# Gastrocnemius muscle metabolites in pigs with Pseudomonas aeruginosa sepsis compared with saline controls

Pigs received a continuous intravenous infusion of live Pseudomonas aeruginosa, a patient isolate, to induce severe sepsis. Control pigs were catheterized in the same way and received saline. Medial gastrocnemius muscle was collected 18 hours later and analysed by untargeted gas chromatography–mass spectrometry.

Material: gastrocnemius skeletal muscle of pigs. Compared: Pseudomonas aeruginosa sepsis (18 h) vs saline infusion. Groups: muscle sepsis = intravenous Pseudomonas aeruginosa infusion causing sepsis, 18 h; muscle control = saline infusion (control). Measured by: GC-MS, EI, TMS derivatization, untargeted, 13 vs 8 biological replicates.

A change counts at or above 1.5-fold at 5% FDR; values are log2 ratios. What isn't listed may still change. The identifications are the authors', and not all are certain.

Of 22 compounds tested, 1 was higher and none lower in “muscle sepsis” than in “muscle control”.

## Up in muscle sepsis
  2-Hydroxyglutaric acid: +0.7, 11/12 agree

2-Hydroxyglutaric acid is higher in septic muscle, but the increase is strong in some animals and small in others. This assay does not separate the D and L forms, and the L form can build up under low oxygen. Only a small set of annotated muscle metabolites was compared.